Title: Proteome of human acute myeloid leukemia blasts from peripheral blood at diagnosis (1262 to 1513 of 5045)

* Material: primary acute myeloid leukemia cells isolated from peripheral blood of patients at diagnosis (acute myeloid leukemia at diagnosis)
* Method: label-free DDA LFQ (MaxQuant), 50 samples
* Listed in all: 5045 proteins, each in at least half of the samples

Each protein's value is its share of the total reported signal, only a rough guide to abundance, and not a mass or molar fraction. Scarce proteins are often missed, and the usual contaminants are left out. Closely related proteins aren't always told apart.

Rank	Gene	Protein	Abundance (ppm)	Detected in
1262	RAE1	mRNA export factor RAE1	91	50/50
1263	MRPL12	Large ribosomal subunit protein bL12m	91	50/50
1264	HMOX2	Heme oxygenase 2	91	50/50
1265	OSBPL8	Oxysterol-binding protein-related protein 8	90	50/50
1266	SEC23B	Protein transport protein Sec23B	90	50/50
1267	SNX3	Sorting nexin-3	90	50/50
1268	ANPEP	Aminopeptidase N	90	45/50
1269	BACC1	BPTF-associated chromatin complex component 1	90	50/50
1270	DYSF	Dysferlin	90	47/50
1271	NUCB1	Nucleobindin-1	90	50/50
1272	DYNLL1	Dynein light chain 1, cytoplasmic	90	50/50
1273	SNRPG/SNRPGP15	Small nuclear ribonucleoprotein G	90	50/50
1274	ADSL	Adenylosuccinate lyase	89	50/50
1275	TAPBP	Tapasin	89	50/50
1276	COPS4	COP9 signalosome complex subunit 4	89	50/50
1277	ACADS	Short-chain specific acyl-CoA dehydrogenase, mitochondrial	89	50/50
1278	ISOC2	Isochorismatase domain-containing protein 2	89	50/50
1279	GARS1	Glycine--tRNA ligase	89	50/50
1280	LIG3	DNA ligase 3	89	50/50
1281	CTCF	Transcriptional repressor CTCF	89	50/50
1282	LIMS1	LIM and senescent cell antigen-like-containing domain protein 1	89	49/50
1283	CYBA	Cytochrome b-245 light chain	89	50/50
1284	LSM2	U6 snRNA-associated Sm-like protein LSm2	88	50/50
1285	MYOF	Myoferlin	88	44/50
1286	PELP1	Proline-, glutamic acid- and leucine-rich protein 1	88	50/50
1287	AQR	RNA helicase aquarius	88	50/50
1288	BST1	ADP-ribosyl cyclase/cyclic ADP-ribose hydrolase 2	88	47/50
1289	NIPSNAP2	Protein NipSnap homolog 2	88	50/50
1290	SF3B4	Splicing factor 3B subunit 4	88	50/50
1291	RRP12	RRP12-like protein	88	50/50
1292	HDHD5	Haloacid dehalogenase-like hydrolase domain-containing 5	88	50/50
1293	STK26	Serine/threonine-protein kinase 26	88	50/50
1294	AIP	AH receptor-interacting protein	87	50/50
1295	CDV3	Protein CDV3 homolog	87	50/50
1296	SLC25A1	Tricarboxylate transport protein, mitochondrial	87	50/50
1297	GIMAP1	GTPase IMAP family member 1	87	50/50
1298	CKAP4	Cytoskeleton-associated protein 4	87	49/50
1299	VPS29	Vacuolar protein sorting-associated protein 29	86	50/50
1300	BTK	Tyrosine-protein kinase BTK	86	50/50
1301	NUP50	Nuclear pore complex protein Nup50	86	50/50
1302	UBR4	E3 ubiquitin-protein ligase UBR4	86	50/50
1303	BCAT2	Branched-chain-amino-acid aminotransferase, mitochondrial	86	50/50
1304	SEC23A	Protein transport protein Sec23A	86	50/50
1305	LUC7L3	Luc7-like protein 3	86	50/50
1306	SF3A2	Splicing factor 3A subunit 2	86	50/50
1307	DNAJB11	DnaJ homolog subfamily B member 11	86	50/50
1308	TM9SF3	Transmembrane 9 superfamily member 3	85	50/50
1309	FECH	Ferrochelatase, mitochondrial	85	50/50
1310	EXOSC2	Exosome complex component RRP4	85	50/50
1311	ZNF512	Zinc finger protein 512	85	50/50
1312	ABCF1	ATP-binding cassette sub-family F member 1	85	50/50
1313	STRAP	Serine-threonine kinase receptor-associated protein	85	50/50
1314	GLIPR2	Golgi-associated plant pathogenesis-related protein 1	85	50/50
1315	LSM7	U6 snRNA-associated Sm-like protein LSm7	85	50/50
1316	CDK6	Cyclin-dependent kinase 6	85	50/50
1317	TFRC	Transferrin receptor protein 1	85	50/50
1318	BAZ1B	Tyrosine-protein kinase BAZ1B	85	50/50
1319	PTPA	Serine/threonine-protein phosphatase 2A activator	84	50/50
1320	TCIRG1	V-type proton ATPase 116 kDa subunit a 3	84	49/50
1321	NDUFA5	NADH dehydrogenase [ubiquinone] 1 alpha subcomplex subunit 5	84	50/50
1322	PAFAH1B1	Platelet-activating factor acetylhydrolase IB subunit beta	84	50/50
1323	HMGCL	Hydroxymethylglutaryl-CoA lyase, mitochondrial	84	50/50
1324	HINT2	Adenosine 5'-monophosphoramidase HINT2	84	50/50
1325	ITGB3	Integrin beta-3	84	49/50
1326	NDRG1	Protein NDRG1	84	50/50
1327	EIF3K	Eukaryotic translation initiation factor 3 subunit K	84	50/50
1328	MGST1	Microsomal glutathione S-transferase 1	84	47/50
1329	RAB21	Ras-related protein Rab-21	84	50/50
1330	RALB	Ras-related protein Ral-B	84	50/50
1331	NUP153	Nuclear pore complex protein Nup153	84	50/50
1332	ELOB	Elongin-B	84	50/50
1333	FCN1	Ficolin-1	84	46/50
1334	PRP4K	Serine/threonine-protein kinase PRP4 homolog	84	50/50
1335	ADD3	Gamma-adducin	84	50/50
1336	PSMB7	Proteasome subunit beta type-7	84	50/50
1337	MT-CO1	Cytochrome c oxidase subunit 1	83	50/50
1338	NUDC	Nuclear migration protein nudC	83	50/50
1339	UQCRH	Cytochrome b-c1 complex subunit 6, mitochondrial	83	50/50
1340	SRSF11	Serine/arginine-rich splicing factor 11	83	50/50
1341	BOP1	Ribosome biogenesis protein BOP1	83	50/50
1342	CRYZ	Quinone oxidoreductase	83	50/50
1343	XPO7	Exportin-7	83	50/50
1344	AP1G1	AP-1 complex subunit gamma-1	83	50/50
1345	NOP2	28S rRNA (cytosine(4447)-C(5))-methyltransferase	83	50/50
1346	PSMD5	26S proteasome non-ATPase regulatory subunit 5	83	50/50
1347	PCK2	Phosphoenolpyruvate carboxykinase [GTP], mitochondrial	83	50/50
1348	DYNC1I2	Cytoplasmic dynein 1 intermediate chain 2	83	50/50
1349	TAP2	Antigen peptide transporter 2	83	50/50
1350	SYNE3	Nesprin-3	82	50/50
1351	STX7	Syntaxin-7	82	50/50
1352	UROD	Uroporphyrinogen decarboxylase	82	50/50
1353	LSM4	U6 snRNA-associated Sm-like protein LSm4	82	50/50
1354	NSFL1C	NSFL1 cofactor p47	82	50/50
1355	WAS	Actin nucleation-promoting factor WAS	82	49/50
1356	HIBADH	3-hydroxyisobutyrate dehydrogenase, mitochondrial	82	50/50
1357	THYN1	Thymocyte nuclear protein 1	82	50/50
1358	SORL1	Sortilin-related receptor	82	50/50
1359	ACOT9	Acyl-coenzyme A thioesterase 9, mitochondrial	82	50/50
1360	CPSF2	Cleavage and polyadenylation specificity factor subunit 2	82	50/50
1361	VPS26A	Vacuolar protein sorting-associated protein 26A	82	50/50
1362	IK	Protein Red	82	50/50
1363	AIF1	Allograft inflammatory factor 1	82	47/50
1364	CSTF3	Cleavage stimulation factor subunit 3	82	50/50
1365	SFXN1	Sideroflexin-1	82	50/50
1366	SRP54	Signal recognition particle subunit SRP54	82	50/50
1367	BAX	Apoptosis regulator BAX	82	50/50
1368	GSPT1	Eukaryotic peptide chain release factor GTP-binding subunit ERF3A	81	50/50
1369	FUBP3	Far upstream element-binding protein 3	81	50/50
1370	HSDL2	Hydroxysteroid dehydrogenase-like protein 2	80	50/50
1371	HEATR1	HEAT repeat-containing protein 1	80	50/50
1372	LSM3	U6 snRNA-associated Sm-like protein LSm3	80	50/50
1373	ETV6	Transcription factor ETV6	80	50/50
1374	ATP6V1E1	V-type proton ATPase subunit E 1	80	50/50
1375	SKIC8	Superkiller complex protein 8	80	50/50
1376	LRP1	Prolow-density lipoprotein receptor-related protein 1	80	49/50
1377	STK4	Serine/threonine-protein kinase 4	80	50/50
1378	DTYMK	Thymidylate kinase	80	50/50
1379	PPP1CB	Serine/threonine-protein phosphatase PP1-beta catalytic subunit	80	50/50
1380	HMGN3	High mobility group nucleosome-binding domain-containing protein 3	80	50/50
1381	DCXR	L-xylulose reductase	80	50/50
1382	NFKB1	Nuclear factor NF-kappa-B p105 subunit	80	50/50
1383	NUCKS1	Nuclear ubiquitous casein and cyclin-dependent kinase substrate 1	80	50/50
1384	UBE2V1	Ubiquitin-conjugating enzyme E2 variant 1	79	50/50
1385	RCN1	Reticulocalbin-1	79	50/50
1386	HARS1	Histidine--tRNA ligase, cytoplasmic	79	50/50
1387	HMGB3	High mobility group protein B3	79	48/50
1388	DNAJA2	DnaJ homolog subfamily A member 2	79	50/50
1389	SLTM	SAFB-like transcription modulator	79	50/50
1390	TP53BP1	TP53-binding protein 1	79	50/50
1391	GALK1	Galactokinase	79	50/50
1392	PRPF4	U4/U6 small nuclear ribonucleoprotein Prp4	79	50/50
1393	LRRC47	Leucine-rich repeat-containing protein 47	79	50/50
1394	HCK	Tyrosine-protein kinase HCK	79	48/50
1395	NIT2	Omega-amidase NIT2	79	50/50
1396	EIF2S2	Eukaryotic translation initiation factor 2 subunit 2	79	50/50
1397	GNAI3	Guanine nucleotide-binding protein G(i) subunit alpha-3	78	50/50
1398	SCARB2	Lysosome membrane protein 2	78	50/50
1399	NUP214	Nuclear pore complex protein Nup214	78	50/50
1400	DNPEP	Aspartyl aminopeptidase	78	50/50
1401	ADSS2	Adenylosuccinate synthetase isozyme 2	78	50/50
1402	DUT	Deoxyuridine 5'-triphosphate nucleotidohydrolase, mitochondrial	78	50/50
1403	EIF1AX	Eukaryotic translation initiation factor 1A, X-chromosomal	78	50/50
1404	TOR4A	Torsin-4A	78	50/50
1405	FAU	Ubiquitin-like FUBI-ribosomal protein eS30 fusion protein	78	50/50
1406	GDI1	Rab GDP dissociation inhibitor alpha	78	49/50
1407	EXOC4	Exocyst complex component 4	78	50/50
1408	SH3GLB1	Endophilin-B1	77	50/50
1409	ATP6V1H	V-type proton ATPase subunit H	77	50/50
1410	HTATSF1	17S U2 SnRNP complex component HTATSF1	77	50/50
1411	CMPK1	UMP-CMP kinase	77	50/50
1412	SPTLC2	Serine palmitoyltransferase 2	77	50/50
1413	TICAM2/TMED7	TIR domain-containing adapter molecule 2	77	50/50
1414	ZNF207	BUB3-interacting and GLEBS motif-containing protein ZNF207	77	50/50
1415	FIP1L1	Pre-mRNA 3'-end-processing factor FIP1	77	50/50
1416	AP3D1	AP-3 complex subunit delta-1	77	50/50
1417	MYH14	Myosin-14	77	50/50
1418	ITPR2	Inositol 1,4,5-trisphosphate-gated calcium channel ITPR2	77	50/50
1419	PBRM1	Protein polybromo-1	77	50/50
1420	ATP13A1	Endoplasmic reticulum transmembrane helix translocase	76	50/50
1421	CCDC47	PAT complex subunit CCDC47	76	50/50
1422	LGALS9	Galectin-9	76	50/50
1423	AGK	Acylglycerol kinase, mitochondrial	76	50/50
1424	SEPHS1	Selenide, water dikinase 1	76	50/50
1425	UBQLN1	Ubiquilin-1	76	50/50
1426	BLVRA	Biliverdin reductase A	76	49/50
1427	SCAMP2	Secretory carrier-associated membrane protein 2	76	50/50
1428	CDK11B/CDK11A	Cyclin-dependent kinase 11B	76	50/50
1429	NIBAN1	Protein Niban 1	76	50/50
1430	NADK2	NAD kinase 2, mitochondrial	76	50/50
1431	NUDT5	ADP-sugar pyrophosphatase	75	50/50
1432	PPP6C	Serine/threonine-protein phosphatase 6 catalytic subunit	75	50/50
1433	DIABLO	Diablo IAP-binding mitochondrial protein	75	50/50
1434	CPSF3	Cleavage and polyadenylation specificity factor subunit 3	75	50/50
1435	ALDH18A1	Delta-1-pyrroline-5-carboxylate synthase	75	50/50
1436	PLCG2	1-phosphatidylinositol 4,5-bisphosphate phosphodiesterase gamma-2	75	49/50
1437	IPO7	Importin-7	75	50/50
1438	AP1M1	AP-1 complex subunit mu-1	75	50/50
1439	SH3BP1	SH3 domain-binding protein 1	75	49/50
1440	PRAM1	PML-RARA-regulated adapter molecule 1	75	50/50
1441	PHPT1	14 kDa phosphohistidine phosphatase	75	50/50
1442	UBA3	NEDD8-activating enzyme E1 catalytic subunit	75	50/50
1443	RAB8A	Ras-related protein Rab-8A	75	50/50
1444	HACD3	Very-long-chain (3R)-3-hydroxyacyl-CoA dehydratase 3	75	50/50
1445	NCLN	BOS complex subunit NCLN	74	50/50
1446	PSMD4	26S proteasome non-ATPase regulatory subunit 4	74	50/50
1447	DDRGK1	DDRGK domain-containing protein 1	74	50/50
1448	POR	NADPH--cytochrome P450 reductase	74	50/50
1449	PPP1R8	Nuclear inhibitor of protein phosphatase 1	74	50/50
1450	AIMP1	Aminoacyl tRNA synthase complex-interacting multifunctional protein 1	74	50/50
1451	ALAD	Delta-aminolevulinic acid dehydratase	74	50/50
1452	HAT1	Histone acetyltransferase type B catalytic subunit	74	50/50
1453	PPP4R4	Serine/threonine-protein phosphatase 4 regulatory subunit 4	74	44/50
1454	ACSL3	Fatty acid CoA ligase Acsl3	74	50/50
1455	SPTB	Spectrin beta chain, erythrocytic	74	48/50
1456	SF3B6	Splicing factor 3B subunit 6	73	50/50
1457	MAP1S	Microtubule-associated protein 1S	73	50/50
1458	HDHD3	Haloacid dehalogenase-like hydrolase domain-containing protein 3	73	50/50
1459	GIT2	ARF GTPase-activating protein GIT2	73	49/50
1460	HDGFL2	Hepatoma-derived growth factor-related protein 2	73	50/50
1461	USP15	Ubiquitin carboxyl-terminal hydrolase 15	73	50/50
1462	FDXR	NADPH:adrenodoxin oxidoreductase, mitochondrial	73	50/50
1463	RAB44	Ras-related protein Rab-44	73	48/50
1464	CHTOP	Chromatin target of PRMT1 protein	73	50/50
1465	RSU1	Ras suppressor protein 1	73	49/50
1466	CUTA	Protein CutA	73	50/50
1467	NUP107	Nuclear pore complex protein Nup107	73	50/50
1468	COPS2	COP9 signalosome complex subunit 2	73	50/50
1469	CKAP5	Cytoskeleton-associated protein 5	73	50/50
1470	EIF5	Eukaryotic translation initiation factor 5	73	50/50
1471	SPN	Leukosialin	72	50/50
1472	IRAG2	Inositol 1,4,5-triphosphate receptor associated 2	72	50/50
1473	SORD	Sorbitol dehydrogenase	72	50/50
1474	COQ8A	Atypical kinase COQ8A, mitochondrial	72	50/50
1475	TBL3	Transducin beta-like protein 3	72	50/50
1476	CYB5R1	NADH-cytochrome b5 reductase 1	72	50/50
1477	LGALS3BP	Galectin-3-binding protein	72	44/50
1478	PEPD	Xaa-Pro dipeptidase	72	50/50
1479	EXOSC10	Exosome complex component 10	72	50/50
1480	NUP85	Nuclear pore complex protein Nup85	72	50/50
1481	METTL3	N(6)-adenosine-methyltransferase catalytic subunit METTL3	72	50/50
1482	TRIM4	E3 ubiquitin-protein ligase TRIM4	72	50/50
1483	SEC24C	Protein transport protein Sec24C	71	50/50
1484	DOCK11	Dedicator of cytokinesis protein 11	71	48/50
1485	ZFR	Zinc finger RNA-binding protein	71	50/50
1486	ATP5ME	ATP synthase F(0) complex subunit e, mitochondrial	71	50/50
1487	NDUFV3	NADH dehydrogenase [ubiquinone] flavoprotein 3, mitochondrial	70	50/50
1488	CNBP	CCHC-type zinc finger nucleic acid binding protein	70	50/50
1489	WDR82	WD repeat-containing protein 82	70	50/50
1490	CNP	2',3'-cyclic-nucleotide 3'-phosphodiesterase	70	50/50
1491	TMEM109	Voltage-gated monoatomic cation channel TMEM109	70	50/50
1492	CLC	Galectin-10	70	46/50
1493	ALDH5A1	Succinate-semialdehyde dehydrogenase, mitochondrial	70	50/50
1494	PPIF	Peptidyl-prolyl cis-trans isomerase F, mitochondrial	70	50/50
1495	TERF2IP	Telomeric repeat-binding factor 2-interacting protein 1	70	50/50
1496	PCYT1A	Choline-phosphate cytidylyltransferase A	70	50/50
1497	ARF5	ADP-ribosylation factor 5	70	48/50
1498	PARVG	Gamma-parvin	70	49/50
1499	STRN	Striatin	70	50/50
1500	FAF2	FAS-associated factor 2	70	50/50
1501	RBM10	RNA-binding protein 10	70	50/50
1502	SRM	Spermidine synthase	69	50/50
1503	CCDC22	Coiled-coil domain-containing protein 22	69	50/50
1504	RASGRP2	RAS guanyl-releasing protein 2	69	49/50
1505	KPNA6	Importin subunit alpha-7	69	50/50
1506	FKBP15	FK506-binding protein 15	69	50/50
1507	ATP1B3	Sodium/potassium-transporting ATPase subunit beta-3	69	50/50
1508	NMT1	Glycylpeptide N-tetradecanoyltransferase 1	69	50/50
1509	TM9SF2	Transmembrane 9 superfamily member 2	69	50/50
1510	INTS3	Integrator complex subunit 3	69	50/50
1511	ETF1	Eukaryotic peptide chain release factor subunit 1	68	49/50
1512	NEK9	Serine/threonine-protein kinase Nek9	68	50/50
1513	PACSIN2	Protein kinase C and casein kinase substrate in neurons protein 2	68	49/50